# Coiled-coil domain-containing protein 22 (CCDC22) in Felis catus [A0A5F5Y7C4]

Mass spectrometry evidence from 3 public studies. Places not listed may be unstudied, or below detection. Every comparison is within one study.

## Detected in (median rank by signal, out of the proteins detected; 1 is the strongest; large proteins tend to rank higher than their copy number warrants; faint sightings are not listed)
skeletal muscle [no. 1200 of 2100 (1 study)]
connective tissue [no. 1200 of 1800 (1 study)]
renal cortex [no. 1600 of 2600 (1 study)]
oocytes [no. 1800 of 3200 (1 study)]